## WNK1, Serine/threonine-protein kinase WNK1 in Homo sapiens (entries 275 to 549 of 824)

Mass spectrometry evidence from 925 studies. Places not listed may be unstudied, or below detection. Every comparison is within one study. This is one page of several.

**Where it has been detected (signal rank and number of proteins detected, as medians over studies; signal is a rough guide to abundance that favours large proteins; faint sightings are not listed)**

• MCF10A cells: rank 2200 of 6000 (8 studies, middle half 1800 to 2300)
• premotor cortex: rank 1700 of 3700 (1 study)
• C1R cells: rank 1300 of 2200 (1 study)
• SK-N-SH cells (Homo sapiens with Severe acute respiratory syndrome coronavirus 2): rank 1900 of 4600 (1 study)
• ME-1 cells: rank 2100 of 5800 (1 study)
• NCI-H660 cells: rank 2700 of 9500 (1 study)
• KM12 cells: rank 2100 of 5500 (2 studies, 1200 to 3000)
• K562 cells: rank 2300 of 6900 (17 studies, middle half 1600 to 3200)
• 451Lu cells: rank 1800 of 4000 (1 study)
• MKL-1 cells (Homo sapiens with Merkel cell polyomavirus): rank 1800 of 3900 (1 study)
• MCF-7 cells: rank 2300 of 6500 (18 studies, middle half 1500 to 2600)
• SK-MEL-147 cells: rank 2500 of 8000 (1 study)
• HaCaT cells: rank 2400 of 7100 (4 studies, 1300 to 3600)
• AC16 cells: rank 2300 of 6500 (2 studies)
• differentiated neurons: rank 1600 of 3200 (1 study)
• epidermis: rank 1500 of 2600 (1 study)
• OCI-AML5 cells: rank 2200 of 5900 (1 study)
• H441 cells: rank 2500 of 7700 (2 studies, 2200 to 2900)
• monocyte-derived mature dendritic cells (Homo sapiens with Human alphaherpesvirus 2): rank 1800 of 3900 (1 study)
• Panc-1 cells: rank 2300 of 6600 (5 studies, 750 to 2700)
• Caco-2 cells: rank 2200 of 5700 (4 studies, 940 to 3200)
• activated CD4+ T cells: rank 1700 of 3400 (1 study)
• intermediate monocytes: rank 1900 of 4100 (1 study)
• medulloblastoma: rank 2500 of 7700 (2 studies, 2100 to 3000)
• EOL-1 cells: rank 2200 of 5900 (1 study)
• KM12L4a cells: rank 2200 of 5600 (1 study)
• DKFZ-BT40 cells: rank 2200 of 5600 (1 study)
• bladder cancer cell lines: rank 2000 of 4900 (1 study)
• astrocytes (Homo sapiens with Severe acute respiratory syndrome coronavirus 2): rank 2200 of 5600 (1 study)
• LNCaP cells: rank 2300 of 6100 (6 studies, 1500 to 2600)
• MV4-11 cells: rank 2500 of 7000 (4 studies, 850 to 3300)
• head and neck squamous cell carcinoma tumor: rank 2800 of 9200 (1 study)
• sperm: rank 2100 of 5000 (5 studies, 1100 to 3400)
• gingival crevicular fluid (Homo sapiens with microbial community): rank 1500 of 2500 (1 study)
• neutrophils: rank 1600 of 2900 (5 studies, 800 to 2300)
• HEK293T cells: rank 2200 of 5600 (40 studies, middle half 1400 to 2600)
• THP-1 macrophages: rank 2100 of 4900 (7 studies, 1100 to 3800)
• melanoma tumor: rank 1500 of 2700 (1 study)
• hepatic progenitor cells: rank 1700 of 3400 (1 study)
• left ventricle: rank 2300 of 6100 (2 studies, 2200 to 2500)
• ERα-CALUX cells: rank 2000 of 4700 (1 study)
• endothelial colony forming cells: rank 2700 of 8300 (1 study)
• KMS-34 cells: rank 2000 of 4700 (1 study)
• CaOV3 cells: rank 2100 of 5000 (1 study)
• bone marrow mesenchymal stromal cells: rank 2100 of 4800 (2 studies, 2000 to 2200)
• LNCaP AI cells: rank 2500 of 6700 (1 study)
• Huh1 cells: rank 2300 of 5900 (2 studies, 1500 to 3100)
• SU.86.86 cells: rank 2700 of 7900 (1 study)
• OPM-2 cells: rank 2700 of 8100 (1 study)
• HT-29 cells: rank 2900 of 9100 (3 studies, 700 to 3400)
• fibroblasts: rank 2500 of 7000 (4 studies, 990 to 3400)
• H460 cells: rank 2400 of 6500 (1 study)
• astrocytes (Homo sapiens with Human immunodeficiency virus 1 with Severe acute respiratory syndrome coronavirus 2): rank 2300 of 5600 (1 study)
• RD cells: rank 2700 of 7700 (2 studies, 2500 to 2800)
• A549 cells (Homo sapiens with Severe acute respiratory syndrome coronavirus 2): rank 2000 of 4500 (3 studies, 1800 to 2300)
• pancreatic tumor: rank 2800 of 8200 (2 studies, 2600 to 2900)
• metastatic pancreatic ductal adenocarcinoma tumor: rank 2500 of 7000 (1 study)
• induced regulatory T cells: rank 1800 of 3500 (1 study)
• Huh7 cells (Homo sapiens with Severe acute respiratory syndrome coronavirus 2): rank 2300 of 5900 (2 studies, 2100 to 2500)
• skull bone marrow: rank 2000 of 4300 (1 study)
• dermal lymphatic endothelial cells: rank 2100 of 4600 (1 study)
• A549-ACE2 cells: rank 2300 of 5700 (3 studies, 790 to 2400)
• A549-ACE2 cells (Homo sapiens with Severe acute respiratory syndrome coronavirus 2): rank 2300 of 5700 (3 studies, 750 to 2300)
• VCaP cells: rank 2400 of 6300 (2 studies, 2000 to 2800)
• VL-17A cells: rank 2400 of 6100 (1 study)
• CD8+ T cells: rank 1600 of 2600 (1 study)
• KG-1 cells: rank 2400 of 6000 (1 study)
• olfactory bulb: rank 1800 of 3300 (1 study)
• tumor-associated macrophages: rank 2100 of 4700 (2 studies, 1600 to 2600)
• A375 cells: rank 2400 of 6000 (13 studies, middle half 1500 to 2500)
• A2780 cells: rank 2600 of 7300 (3 studies, 1900 to 3700)
• skull: rank 2000 of 4200 (2 studies, 1800 to 2200)
• SNU-387 cells: rank 2500 of 6300 (2 studies, 1600 to 3300)
• pelvis bone marrow: rank 2300 of 5500 (1 study)
• NCI-H1975 cells: rank 2800 of 7900 (1 study)
• BE(2)-C cells: rank 2300 of 5400 (2 studies, 2100 to 2500)
• RPE1 cells: rank 2200 of 5100 (2 studies, 1800 to 2700)
• pheochromocytoma cells: rank 1900 of 3600 (1 study)
• DAOY cells: rank 2400 of 5900 (2 studies, 2200 to 2600)
• vertebra bone marrow: rank 2300 of 5400 (1 study)
• skin: rank 1900 of 3700 (7 studies, 1500 to 2600)
• lung: rank 2700 of 7300 (4 studies, 1200 to 2900)
• A549-ACE2 cells (Homo sapiens with Severe acute respiratory syndrome-related coronavirus): rank 2400 of 5700 (1 study)
• bronchial epithelial cells (Homo sapiens with Severe acute respiratory syndrome-related coronavirus): rank 2300 of 5400 (1 study)
• skin organoid epidermis: rank 2700 of 7100 (1 study)
• regulatory T cells: rank 1800 of 3100 (1 study)
• Huh7 cells: rank 2700 of 7500 (8 studies, middle half 2400 to 3400)
• left atrium: rank 2300 of 5300 (1 study)
• bronchial epithelial cells (Homo sapiens with Severe acute respiratory syndrome coronavirus 2): rank 2300 of 5400 (1 study)
• occipital cortex: rank 2000 of 3800 (1 study)
• RKO cells: rank 2700 of 7000 (5 studies, 1100 to 3600)
• hepatocyte-like cells: rank 1800 of 3300 (1 study)
• SUM159PT cells: rank 2400 of 5600 (5 studies, 1300 to 3200)
• low-density neutrophils: rank 1800 of 3100 (1 study)
• neural stem cells: rank 3000 of 8400 (2 studies, 2500 to 3400)
• pancreatic cancer cells: rank 2700 of 7000 (2 studies, 1800 to 3600)
• monocyte-derived mature dendritic cells (Homo sapiens with Human alphaherpesvirus 1): rank 2000 of 3900 (1 study)
• H9 embryonic stem cells: rank 2200 of 4600 (1 study)
• MDA-MB-468 cells: rank 2700 of 6700 (3 studies, 1600 to 3100)
• keratinocytes: rank 2100 of 4400 (2 studies, 1900 to 2300)
• LM3 cells: rank 2400 of 5300 (1 study)
• skeletal muscle: rank 2300 of 4900 (2 studies, 1400 to 3100)
• hepatic stellate cells: rank 2600 of 6400 (1 study)
• myotubes: rank 2300 of 4800 (1 study)
• HFF-1 cells: rank 2800 of 7200 (2 studies, 2000 to 3500)
• ovarian carcinoma: rank 2200 of 4400 (1 study)
• HPNE cells: rank 2300 of 4900 (1 study)
• OECM-1 cells: rank 2700 of 6700 (1 study)
• HUVEC: rank 2800 of 7500 (4 studies, 2200 to 3200)
• HCT-15 cells: rank 2500 of 5900 (2 studies, 2500 to 2600)
• adrenal gland: rank 2700 of 6900 (2 studies, 2500 to 3000)
• PeTa cells: rank 2000 of 3700 (1 study)
• HL-60 cells: rank 2500 of 5700 (3 studies, 1300 to 3800)
• RMG-1 cells: rank 1700 of 2500 (1 study)
• HepG2 cells: rank 2700 of 6700 (17 studies, middle half 2300 to 4000)
• HCT116 cells: rank 2600 of 6000 (19 studies, middle half 2000 to 3100)
• conventional CD4+ T cells: rank 1800 of 3000 (1 study)
• hepatocyte spheroids: rank 1900 of 3200 (1 study)
• visceral adipose tissue: rank 1600 of 2300 (1 study)
• CD3+ T cells: rank 1900 of 3100 (1 study)
• SaOS-2 cells: rank 2800 of 7000 (1 study)
• hippocampal graft (Homo sapiens with Mus musculus): rank 2900 of 7600 (1 study)
• A549 cells (Homo sapiens with Human adenovirus C serotype 5): rank 2500 of 5600 (1 study)
• mature monocyte-derived dendritic cells (Homo sapiens with human herpesvirus 2): rank 2100 of 3800 (1 study)
• pancreatic stellate cells: rank 2200 of 4200 (1 study)
• iPSC-derived midbrain progenitor cells: rank 2700 of 6700 (1 study)
• skin fibroblasts: rank 2100 of 4100 (7 studies, 920 to 3900)
• KM12SM cells: rank 2800 of 6700 (1 study)
• stem cell-derived cardiomyocyte aggregates: rank 2100 of 4000 (1 study)
• MEG-01 cells: rank 2900 of 7300 (2 studies, 2000 to 3700)
• iPS cells: rank 2900 of 7100 (2 studies, 2500 to 3200)
• TIG-3 cells: rank 2800 of 6700 (1 study)
• lentoid bodies: rank 3200 of 8700 (1 study)
• BJ fibroblasts: rank 1700 of 2500 (1 study)
• intrahepatic cholangiocarcinoma cell lines: rank 1800 of 2700 (1 study)
• Tig120 fibroblasts: rank 2000 of 3500 (1 study)
• monocyte-derived mature dendritic cells: rank 2100 of 3900 (1 study)
• podocytes: rank 1800 of 2900 (1 study)
• urothelial tumoroids: rank 2100 of 3800 (1 study)
• AsPC-1 cells: rank 2800 of 6700 (1 study)
• A375R cells: rank 2600 of 5600 (1 study)
• parietal cortex: rank 2100 of 3700 (1 study)
• meninges: rank 1900 of 3100 (1 study)
• neuroblastoma cells: rank 2100 of 3800 (1 study)
• craniopharyngioma: rank 2500 of 5300 (1 study)
• PEO1 cells: rank 2700 of 6300 (1 study)
• cholangiocytes: rank 3000 of 7500 (1 study)
• LP-1 cells: rank 3100 of 8100 (1 study)
• iPSC-derived myoblasts: rank 2600 of 5700 (1 study)
• KGN cells: rank 2300 of 4600 (2 studies, 2100 to 2500)
• cerebellum: rank 1900 of 2900 (1 study)
• monocytes: rank 2000 of 3400 (2 studies, 2000 to 2100)
• trophoblast stem cells: rank 2500 of 5200 (2 studies)
• cerebral organoids: rank 2700 of 6100 (7 studies, 1500 to 3900)
• Ramos cells: rank 2800 of 6600 (3 studies, 2600 to 2900)
• patient-derived glioblastoma cells: rank 2200 of 4100 (1 study)
• SeAx cells: rank 2100 of 3500 (1 study)
• lung tumor: rank 2800 of 6600 (3 studies, 2700 to 3800)
• UPMM2 cells: rank 1900 of 3000 (1 study)
• iPSC-derived neurons: rank 3000 of 7500 (4 studies, 1100 to 3900)
• MM.1S cells: rank 2700 of 5900 (7 studies, 1100 to 4000)
• BxPC-3 cells: rank 2000 of 3300 (1 study)
• colon organoids: rank 2600 of 5400 (2 studies, 2000 to 3200)
• patient-derived tumoroids: rank 2900 of 6600 (1 study)
• coronary artery smooth muscle cells: rank 2100 of 3600 (2 studies, 1900 to 2300)
• kidney tubulointerstitium: rank 2900 of 6800 (1 study)
• tumor pericytes: rank 2700 of 5600 (1 study)
• SK-N-BE(2) cells: rank 2900 of 6600 (2 studies, 2700 to 3100)
• brainstem: rank 2300 of 4000 (1 study)
• naive T cells: rank 2600 of 5400 (1 study)
• lung microvascular endothelial cells: rank 2400 of 4600 (1 study)
• PLB-985 cells: rank 2800 of 5900 (1 study)
• iPSC-derived cortical neurons: rank 2700 of 5500 (2 studies, 2600 to 2800)
• granulosa cells: rank 2700 of 5700 (1 study)
• OMM2.5 cells: rank 2100 of 3400 (1 study)
• diffuse intrinsic pontine glioma cells: rank 2200 of 3800 (1 study)
• SW1463 cells: rank 3400 of 8600 (1 study)
• telencephalic organoids: rank 2800 of 5900 (1 study)
• honeycomb cyst airway: rank 2200 of 3500 (1 study)
• lung adenocarcinoma cells: rank 3100 of 7100 (2 studies, 2300 to 3900)
• BJ-5ta cells: rank 2900 of 6400 (1 study)
• nasal epithelium ALI culture: rank 2400 of 4300 (1 study)
• U251 cells: rank 3000 of 6600 (2 studies, 2600 to 3400)
• anterior lens capsule: rank 2700 of 5500 (1 study)
• PC-3 cells: rank 3000 of 6400 (9 studies, middle half 2700 to 3200)
• colorectal tumor: rank 3300 of 8000 (2 studies, 2500 to 4100)
• monocyte-derived macrophages: rank 2800 of 5700 (6 studies, 1000 to 3800)
• nasal epithelium ALI culture (Homo sapiens with Severe acute respiratory syndrome coronavirus 2): rank 2400 of 4300 (1 study)
• SKOV3-IP1 cells: rank 2900 of 6300 (1 study)
• enteroids: rank 3000 of 6300 (1 study)
• DLD-1 cells: rank 3300 of 7800 (4 studies, 2200 to 3700)
• mature monocyte-derived dendritic cells (Homo sapiens with human herpesvirus 1): rank 2300 of 3800 (1 study)
• brain microvascular endothelial cells: rank 2700 of 5100 (4 studies, 2400 to 3000)
• iPSC-derived dopaminergic neurons: rank 3500 of 8800 (1 study)
• AML cells: rank 2900 of 5800 (4 studies, 600 to 4000)
• mature monocyte-derived dendritic cells: rank 2300 of 3800 (1 study)
• UPMD2 cells: rank 2100 of 3200 (1 study)
• SK-N-BE(2) cells (Homo sapiens with Human alphaherpesvirus 3): rank 2800 of 5600 (1 study)
• AMO-1 cells: rank 2400 of 3900 (2 studies, 1500 to 3200)
• chronic lymphocytic leukemia cells: rank 2400 of 4000 (2 studies, 2200 to 2600)
• HEK293A cells: rank 2500 of 4400 (1 study)
• DU145 cells: rank 3000 of 6200 (2 studies, 2300 to 3700)
• KYSE-270 cells: rank 3500 of 8300 (1 study)
• iPSC-derived podocytes: rank 2200 of 3400 (1 study)
• high-grade glioma: rank 2600 of 4600 (1 study)
• exocrine pancreas: rank 3200 of 6700 (1 study)
• neuroepithelial stem cells: rank 2200 of 3200 (1 study)
• microglia: rank 3300 of 7200 (1 study)
• OV81.2 cells: rank 3300 of 7200 (1 study)
• HD-MB03 cells: rank 2500 of 4300 (2 studies, 1600 to 3500)
• EGI-1 cells: rank 3000 of 5800 (1 study)
• right atrial appendage: rank 2400 of 3900 (1 study)
• skeletal muscle myotubes: rank 2300 of 3600 (1 study)
• ES-2 cells: rank 2700 of 4800 (1 study)
• cancer-associated fibroblasts: rank 3200 of 6700 (2 studies)
• HBEC3-KT cells: rank 2700 of 4600 (1 study)
• 143B cells: rank 2600 of 4500 (1 study)
• iPSC-derived cardiac cells: rank 3300 of 6800 (1 study)
• brain organoids (Homo sapiens with Oropouche virus): rank 2800 of 5200 (1 study)
• imBMEP-A cells: rank 2300 of 3500 (1 study)
• NCI-H1650 cells: rank 2300 of 3300 (1 study)
• GP2d cells: rank 3100 of 6200 (1 study)
• colon goblet cells: rank 3300 of 6800 (1 study)
• cortical organoids: rank 2800 of 4900 (3 studies, 740 to 2800)
• umbilical vein endothelial cells: rank 3000 of 5900 (3 studies, 2400 to 4400)
• Calu-3 cells (Homo sapiens with Severe acute respiratory syndrome coronavirus 2): rank 3400 of 7400 (3 studies, 2200 to 4300)
• gastric cancer cell lines: rank 3500 of 7500 (1 study)
• HFF-1 cells (Homo sapiens with Human betaherpesvirus 5): rank 2900 of 5100 (1 study)
• prostate cancer cells: rank 3700 of 8400 (2 studies, 3500 to 3800)
• Ewing sarcoma xenograft tumors (Homo sapiens with Mus musculus): rank 3000 of 5600 (1 study)
• NB4 cells: rank 2800 of 4900 (2 studies, 2700 to 3000)
• OVCAR-3 cells: rank 3800 of 8700 (2 studies, 3400 to 4100)
• BeWo b30 cells: rank 2600 of 4000 (1 study)
• urothelial tumor cells: rank 2500 of 3700 (1 study)
• AGS cells: rank 3300 of 6400 (2 studies, 3200 to 3400)
• pancreas: rank 3300 of 6300 (2 studies, 3100 to 3400)
• ovarian tumor: rank 3500 of 7300 (3 studies, 2100 to 3600)
• SKM-1 cells: rank 3200 of 6000 (1 study)
• rectal cancer: rank 2600 of 4000 (1 study)
• dental pulp stem cells: rank 2700 of 4400 (1 study)
• SK-OV-3 cells: rank 2900 of 4800 (1 study)
• liver: rank 2900 of 4900 (9 studies, middle half 2600 to 3100)
• MelJuSo cells: rank 3000 of 5000 (2 studies, 2300 to 3700)
• intestinal epithelial cell monolayers: rank 3100 of 5500 (1 study)
• Caco-2 cells (Homo sapiens with Severe acute respiratory syndrome coronavirus 2): rank 3000 of 5200 (3 studies, 2800 to 3200)
• endometrium: rank 2600 of 4000 (1 study)
• myocardium: rank 3300 of 6000 (1 study)
• OKF6/TERT1 cells: rank 2700 of 4100 (1 study)
• cardiac fibroblasts: rank 2700 of 3900 (1 study)
• double-positive cells: rank 3200 of 5800 (1 study)
• SCaBER cells: rank 3100 of 5400 (1 study)
• transplanted colon organoids: rank 2900 of 4700 (1 study)
• skin-derived mast cells: rank 2700 of 4100 (1 study)
• NIH:OVCAR-3 cells: rank 3000 of 4900 (1 study)
• Capan-2 cells: rank 3000 of 4900 (1 study)
• stem cell-derived islets: rank 2900 of 4700 (1 study)
• fibroblasts (Homo sapiens with Human betaherpesvirus 5): rank 3600 of 6900 (1 study)
• organotypic epidermis: rank 3500 of 6700 (1 study)
• PNT1A cells: rank 3200 of 5300 (1 study)
• oral squamous cell carcinoma: rank 2900 of 4600 (1 study)
• colon mucosa: rank 3000 of 4600 (2 studies, 2600 to 3300)
• colon cancer cells: rank 3400 of 6100 (1 study)
• kidney: rank 3500 of 6400 (1 study)
• tonsil: rank 3100 of 5000 (1 study)
• KURAMOCHI cells: rank 3200 of 5100 (1 study)
• choroid plexus organoids: rank 3500 of 6300 (1 study)
• HPAF-II cells: rank 3200 of 4900 (1 study)
• heart: rank 3000 of 4400 (2 studies, 2900 to 3100)
• BT40 cells: rank 3100 of 4600 (1 study)
• hepatocytes: rank 3000 of 4400 (2 studies, 2400 to 3600)
• peripheral blood leukemia cells: rank 3400 of 5600 (3 studies, 3300 to 3800)
• iPSC-derived cardiomyocytes: rank 3700 of 6500 (3 studies, 3500 to 3800)
• HFFF2 cells (Homo sapiens with Human betaherpesvirus 5): rank 3800 of 6800 (1 study)
• SK-MEL-239 cells: rank 3200 of 4700 (1 study)
• THP-1 macrophages (Homo sapiens with Vaccinia virus): rank 3900 of 7200 (1 study)